Title: Homo sapiens SAMD4A (Protein Smaug homolog 1)

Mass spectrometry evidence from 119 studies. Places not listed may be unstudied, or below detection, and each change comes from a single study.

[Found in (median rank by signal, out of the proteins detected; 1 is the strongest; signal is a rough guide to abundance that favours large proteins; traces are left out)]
  cardiac organoids	no. 240 of 6600 (1 study)
  MDA-MB-231-LM2 cells	no. 1800 of 5600 (1 study)
  skeletal muscle	no. 1800 of 4900 (2 studies, 930 to 2600)
  MRC-5 cells (Homo sapiens with Simian adenovirus Y25 with Severe acute respiratory syndrome coronavirus 2)	no. 2200 of 5900 (1 study)
  MRC-5 cells	no. 2400 of 5900 (1 study)
  kidney tubular epithelial cells	no. 3500 of 9200 (1 study)
  SK-MEL-28 cells	no. 3900 of 11000 (1 study)
  NCI-H2030 cells	no. 2800 of 5600 (2 studies, 2400 to 3100)
  WM239A cells	no. 3200 of 7200 (1 study)
  articular chondrocytes	no. 3200 of 7200 (1 study)
  umbilical vein endothelial cells	no. 3100 of 6500 (1 study)
  OVCAR-8 cells	no. 3100 of 6000 (1 study)
  SUM159PT cells	no. 3000 of 5600 (1 study)
  U2OS cells	no. 3600 of 7800 (6 studies, 2600 to 5800)
  fibroblasts (Homo sapiens with Murine respirovirus)	no. 3600 of 7300 (1 study)
  HFFF2 cells	no. 3500 of 6700 (1 study)
  mesenchymal stem cells	no. 3700 of 6800 (1 study)
  myocardium	no. 3400 of 6000 (1 study)
  LM2 cells	no. 3900 of 7400 (1 study)
  myotubes	no. 3200 of 4800 (1 study)
  HT-1080 cells	no. 4200 of 8500 (2 studies, 3100 to 5400)
  HFFF-TERT fibroblasts (Homo sapiens with human cytomegalovirus)	no. 4000 of 7300 (1 study)
  MEL202 R625G-DEG cells	no. 4200 of 7900 (1 study)
  T47D cells	no. 3600 of 5600 (1 study)
  MDA-MB-231 cells	no. 3800 of 6400 (11 studies, middle half 3200 to 5000)
  PC-3 cells	no. 4200 of 7500 (3 studies, 3100 to 5300)
  QBI-293 cells	no. 4000 of 7000 (1 study)
  luminal progenitor cells	no. 3700 of 5800 (1 study)
  DU145 cells	no. 3800 of 6000 (1 study)
  fibroblasts	no. 4300 of 7300 (3 studies, 3600 to 4800)
  left atrium	no. 3600 of 5300 (1 study)
  osteosarcoma cells	no. 4300 of 7100 (1 study)
  Caco-2 cells	no. 4400 of 7400 (1 study)
  giant cell tumor of bone cells	no. 4300 of 7000 (1 study)
  HFF-1 cells	no. 4200 of 6500 (2 studies, 2500 to 5800)
  1321N1 cells	no. 5400 of 11000 (1 study)
  osteoblasts	no. 4300 of 7100 (1 study)
  Caco-2 cells (Homo sapiens with Severe acute respiratory syndrome coronavirus 2)	no. 4500 of 7400 (1 study)
  bone marrow mesenchymal stem cells	no. 4400 of 7100 (1 study)
  iPSC-derived astrocytes	no. 4400 of 6900 (2 studies, 4300 to 4500)
  HFFF-TERT fibroblasts (Homo sapiens with Human betaherpesvirus 5)	no. 4400 of 7000 (2 studies, 4100 to 4800)
  MCF10A cells	no. 4300 of 6500 (2 studies, 3400 to 5100)
  SW480 cells	no. 5000 of 8800 (2 studies, 4100 to 5900)
  TIG-3 cells	no. 4400 of 6700 (1 study)
  MDA-MB-468 cells	no. 5000 of 8200 (2 studies, 3600 to 6400)
  HEK293 cells	no. 5400 of 9600 (2 studies, 4300 to 6500)
  BJ-5ta cells	no. 4400 of 6400 (1 study)
  dermal fibroblasts	no. 4400 of 6400 (3 studies, 2800 to 4800)
  melanoma cells	no. 4800 of 7400 (1 study)
  SaOS-2 cells	no. 4700 of 7000 (1 study)
  MIA PaCa-2 cells	no. 5200 of 8600 (1 study)
  blood outgrowth endothelial cells	no. 5200 of 8300 (1 study)
  HUVEC	no. 5100 of 7900 (2 studies, 4400 to 5800)
  HFFF2 cells (Homo sapiens with Human betaherpesvirus 5)	no. 4800 of 6800 (1 study)
  foreskin fibroblasts	no. 5000 of 7200 (1 study)
  BT-549 cells	no. 5200 of 7500 (1 study)
  HAP1 cells	no. 5300 of 7600 (1 study)
  embryonic stem cells	no. 5700 of 8900 (1 study)
  glioma stem cells	no. 5600 of 8500 (2 studies, 4400 to 6900)
  embryoid bodies	no. 5800 of 8900 (1 study)
  HepG2 cells	no. 5600 of 8200 (1 study)
  HCT116 cells	no. 6400 of 11000 (1 study)
  Huh7 cells	no. 6500 of 11000 (1 study)
  SH-SY5Y cells	no. 5700 of 8400 (1 study)
  HMC3 cells	no. 5700 of 8200 (1 study)
  LS180 cells	no. 7500 of 11000 (1 study)

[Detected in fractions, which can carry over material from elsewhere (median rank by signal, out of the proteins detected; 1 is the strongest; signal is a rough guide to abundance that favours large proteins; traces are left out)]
  fibroblasts, organelles (Homo sapiens with Murine respirovirus)	no. 1700 of 6700 (1 study)

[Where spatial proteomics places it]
  nucleus (UniProt gives cytoplasm and cell projection)	U2OS cells, NCI-H1975 cells, CFBE41o- cells
  nuclear outer membrane-endoplasmic reticulum membrane network (UniProt gives cytoplasm and cell projection)	HEK293 cells

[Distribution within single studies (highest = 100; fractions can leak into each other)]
  thyroid cancer cells 100, pleura cancer cell lines 80, soft tissue cancer cell lines 40, skin cancer cell lines 36, down to haematopoietic and lymphoid cancer cell lines 14
  BT-549 cells 100, HCC1954 cells 49, HCC1937 cells 42, HCC1187 cells 35, down to MCF7 cells 24
  HCC38 cells 100, BT-20 cells 67, MDA-MB-157 cells 57, T47D cells 56, down to MCF7 cells 26
  BT-549 cells 100, MDA-MB-231 cells 84, SUM185PE cells 51, MDA-MB-468 cells 47, down to MDA-MB-453 cells 30
  Kasumi-2 cells 100, COG-LL-402h cells 98, NALM-16 cells 92, RCH-ACV cells 76, down to MOLT-14 cells 23
  U2OS cells 100, RPE1 cells 42, HCT116 cells 22, HEK293T cells 18
  U2OS cells 100, RKO cells 31, GAMG cells 3, HepG2 cells 3, down to HEK293 cells 2

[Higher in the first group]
  primary normal human bronchial epithelial cells (NHBE) grown in culture; DZNep vs vehicle, SARS-CoV infected: 1.5× (n=6)
  human iPSC-derived cardiomyocytes; day 60 vs day 5 of maturation, wild type: quantified only in WT day 60 flat (n=3)
  human iPSC-derived cardiomyocytes; day 60 vs day 5 of maturation, cTnC D65A mutant: quantified only in D65A day 60 flat (n=3)
  immortalized human KM155C25 skeletal muscle satellite cells; differentiation day 3 (72 h) vs proliferating myoblasts (day -1): 1.3× (n=3)
  immortalized human KM155C25 skeletal muscle satellite cells; differentiation day 4 (96 h) vs proliferating myoblasts (day -1): 1.6× (n=3)
  human MCF7 breast cancer cells; tamoxifen-resistant (TAMR) cells with 4-hydroxytamoxifen vs parental cells in normal medium: quantified only in TAMR (n=3)
  human MO3.13 oligodendroglial cell line; PMA (96 h) vs untreated: 2× (n=3)
  human MO3.13 oligodendroglial cell line; PMA vs untreated: quantified only in PMA (n=3)
  primary human myotubes differentiated in culture from skeletal muscle myoblasts in serum-free medium; day 10 vs day 1 of differentiation, without IGF1: 2.1× (n=4)
  primary human myotubes differentiated in culture from skeletal muscle myoblasts in serum-free medium; day 10 vs day 1 of differentiation, with IGF1: 1.7× (n=4)
  human OVCAR3 ovarian cancer cells; wheldone (1 µM, 24 h) vs DMSO: 1.8× (n=3)
  human PANC-1 pancreatic cancer cells; RMC-7977 (168 h) vs DMSO: 1.6× (n=3)
  human PC3 prostate cancer cells vs human RWPE-1 benign prostate epithelial cells; PC3 prostate cancer cells vs benign RWPE-1 cells, both in MEM: 1.9× (n=3)
  human induced pluripotent stem cell-derived retinal pigment epithelium monolayers; 12 h after enzymatic dissociation vs undissociated monolayer: 2.7× (n=3)
  human induced pluripotent stem cell-derived retinal pigment epithelium monolayers; 48 h after enzymatic dissociation vs undissociated monolayer: 1.6× (n=3)
  tissue-engineered human veins; reconditioning with whole blood vs decellularized: 1.7× (n=15)

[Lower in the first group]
  human 1BR3-hTERT immortalized fibroblasts; 6 Gy irradiation (48 h) vs untreated, in PBRM1 knockout cells: 1.4× (n=2)
  human 22Rv1 prostate cancer cells vs human RWPE-1 benign prostate epithelial cells; 22Rv1 prostate cancer cells vs benign RWPE-1 cells, both in MEM: quantified only in RWPE-1 MEM (n=3)
  migrasomes purified from human 786-O renal carcinoma cells; ITM2B knockdown vs control: 1.7× (n=3)
  human clear cell renal cell carcinoma (ccRCC) cell line cells; STBD1 siRNA knockdown vs control siRNA: 1.7× (n=3)
  patient-derived GNS166 glioma stem cells cultured as adherent neural stem cell cultures; 5 µM FRB44 vs untreated: 2.1× (n=4)
  human HCT116 colorectal cancer cells; BRG1 knockout after 8 months vs early time point: 1.3× (n=2)
  human HFFF-TERT telomerase-immortalised foreskin fibroblasts; MVA infection with cytosine arabinoside (18 h) vs mock-infected: 1.4× (n=2)
  proliferative early-passage human IMR90 lung fibroblasts; DMAG-17 (3 days) vs untreated: 1.7× (n=3)
  H9 human embryonic stem cells differentiating into induced neurons by NGN2 induction; day 6 vs day 0 of neuronal differentiation: 1.4× (n=2)
  H9 human embryonic stem cells differentiating into induced neurons by NGN2 induction; day 8 vs day 0 of neuronal differentiation: 1.4× (n=2)
  H9 human embryonic stem cells differentiating into induced neurons by NGN2 induction; day 10 vs day 0 of neuronal differentiation: 1.6× (n=2)
  H9 human embryonic stem cells differentiating into induced neurons by NGN2 induction; day 12 vs day 0 of neuronal differentiation: 1.5× (n=2)
  human induced pluripotent stem cells 201B7 vs human dermal fibroblasts HDF1388 in culture; iPSC 201B7 vs parental dermal fibroblasts: quantified only in Fibroblasts (n=3)
  human LNCaP prostate cancer cells vs human RWPE-1 benign prostate epithelial cells; LNCaP prostate cancer cells vs benign RWPE-1 cells, both in MEM: quantified only in RWPE-1 MEM (n=3)
  human MCF-7 breast cancer cells FACS-sorted from 3D spheroids; co-culture with neural progenitor cells vs spheroids alone: 1.5× (n=4)
  human MDA-MB-231 triple-negative breast cancer cells; radioresistant vs parental (radiosensitive): 2× (n=3)
  human NCI-H1944 lung adenocarcinoma cells; IFN-γ (48 h) vs no IFN-γ, both with PTP4A1 siRNA: 1.3× (n=3)
  human PaTu-8988T pancreatic cancer cells; 5 uM brequinar (24 h) vs DMSO: 1.4× (n=3)
  in vitro differentiated human SGBS adipocytes; rosiglitazone vs DMSO (8 days): 1.7× (n=3)
  human SH-SY5Y neuroblastoma cells; differentiation for 10 days vs undifferentiated, wild type: 2.4× (n=3)
  chromatin fraction of human U2OS cells; H2O2 (20 min) vs untreated: 3.1× (n=4)
  chromatin fraction of human U2OS cells; H2O2 (60 min) vs untreated: 2.1× (n=4)

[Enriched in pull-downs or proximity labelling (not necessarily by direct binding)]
  streptavidin bead pull-downs from lysates of differentiated human KM571 muscle cells; tcDNA phosphorothioate SSO pull-down vs beads alone: quantified only in tcDNA SSO (n=3)
  streptavidin bead pull-downs from lysates of differentiated human KM571 muscle cells; tcDNA TSB-C1 pull-down vs beads alone: quantified only in tcDNA TSB-C1 (n=3)
  streptavidin bead pull-downs from lysates of differentiated human KM571 muscle cells; tcDNA TSB-T3 pull-down vs beads alone: quantified only in tcDNA TSB-T3 (n=3)
  lncRNA RAP-MS pull-downs from human foreskin fibroblasts lytically infected with HCMV Toledo; RNA4.9 sense probe vs antisense probe: quantified only in RNA4.9 sense (n=2)
  lncRNA RAP-MS pull-downs from human foreskin fibroblasts lytically infected with HCMV Toledo; RNA2.7 sense probe vs antisense probe: quantified only in RNA2.7 sense (n=2)
  streptavidin pull-downs of biotinylated proteins from human U87-MG cells expressing doxycycline-induced MX2 constructs with TurboID; MX2-TurboID fusion vs TurboID released from MX2 (T2A control), no interferon: 19× (n=4)
  streptavidin pull-downs of biotinylated proteins from human U87-MG cells expressing doxycycline-induced MX2 constructs with TurboID; MX2-TurboID fusion vs TurboID released from MX2 (T2A control), both infected with HSV-1: 32× (n=4)

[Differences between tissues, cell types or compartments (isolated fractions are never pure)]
  Homo sapiens; foreskin fibroblasts vs HS980 embryonic stem cells: 1.6× higher (n=3)
  Homo sapiens; immortalized HCMEC/D3 cells vs primary HBMVEC: 1.9× lower (n=3)

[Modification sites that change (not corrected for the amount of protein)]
  S168 phosphorylation (Q9UPU9): differentiated human SGBS adipocytes at day 12 vs human SGBS preadipocytes; differentiated adipocytes (solvent) vs preadipocytes: 6.9× lower (n=4)
  S183 phosphorylation (Q9UPU9): human cardiac myocytes (HCM) in culture; 10% serum (10 min) vs untreated: 26× higher (n=4)
  S254 phosphorylation (Q9UPU9): human ML-1 cells; 10% serum (10 min) vs untreated: 3.7× higher (n=4)
  S420 phosphorylation (Q9UPU9): human NCI-H358 lung cancer cells; MRTX1257 (72 h) vs DMSO: 1.6× higher (n=4)
  S420 phosphorylation (Q9UPU9): human MCF7 breast cancer cells; long-term oestrogen deprivation (LTED) vs estradiol-supplemented wild type: 5.4× higher (n=3)
  S420 phosphorylation (Q9UPU9): differentiated human SGBS adipocytes at day 12; 2 µM rosiglitazone vs solvent control: 3.4× higher (n=4)
  S420 phosphorylation (Q9UPU9): differentiated human SGBS adipocytes at day 12 vs human SGBS preadipocytes; differentiated adipocytes (solvent) vs preadipocytes: 85× lower (n=4)
  S420 and/or T424 phosphorylation (Q9UPU9): human retinal pigment epithelial cells; USP7 inhibitor (2 h) vs untreated: 1.4× lower (n=3)
  S420 and/or T424 phosphorylation (Q9UPU9): human retinal pigment epithelial cells; USP7 inhibitor (4 h) vs untreated: 1.5× lower (n=2)
  S420 and/or T424 phosphorylation (Q9UPU9): human retinal pigment epithelial cells; okadaic acid vs untreated: 1.6× lower (n=3)
  S447 phosphorylation (Q9UPU9): human OVCAR5 ovarian cancer cells; cisplatin for 24 h vs untreated, V5 control cells: quantified only in V5 untreated (n=4)
  S578 phosphorylation (Q9UPU9): human RPE1 epithelial cells; DYRK1B-SFB overexpression (doxycycline, 36 h) vs DYRK1B control line: 1.4× higher (n=2)
  S579 phosphorylation (J3QSW1): human PC-3 prostate cancer cells, serum-starved overnight; clustered ephrin-A1-Fc (20 min) vs Fc control: 2.1× higher (n=4)
  S580 phosphorylation (Q9UPU9): human BL-2 Burkitt lymphoma cells; 30 min anti-IgM stimulation vs unstimulated, both with DMSO solvent: 1.5× higher (n=2)
  S580 phosphorylation (Q9UPU9): human foreskin fibroblast HFF-1 cells; monkeypox virus infection (12 h) vs mock: 2.4× higher (n=5)
  S649 phosphorylation (Q9UPU9): human RPE1 epithelial cells; DYRK1B-SFB overexpression (doxycycline, 36 h) vs DYRK1B control line: 1.6× higher (n=2)
  S665 phosphorylation (Q9UPU9): human cardiac myocytes (HCM) in culture; 10% serum (10 min) vs untreated: 1.7× higher (n=4)
  T423 phosphorylation (Q9UPU9): human HEK293 cells; 14H SGK inhibitor vs DMSO, both with IGF1: 1.6× lower (n=3)
  T424 phosphorylation (Q9UPU9): human HEK293 cells; 14H SGK inhibitor vs DMSO, both with IGF1: 1.7× lower (n=3)
  T424 phosphorylation (Q9UPU9): human OVCAR5 ovarian cancer cells; cisplatin for 24 h vs untreated, V5-CT45 cells: 2.9× higher (n=4)
  T424 phosphorylation (Q9UPU9): human SW837 colorectal cancer cells; MRTX1257 (72 h) vs DMSO: 1.3× higher (n=4)
  T583 phosphorylation (Q9UPU9): human DLD-1 cells; 10% serum (10 min) vs untreated: 35× lower (n=4)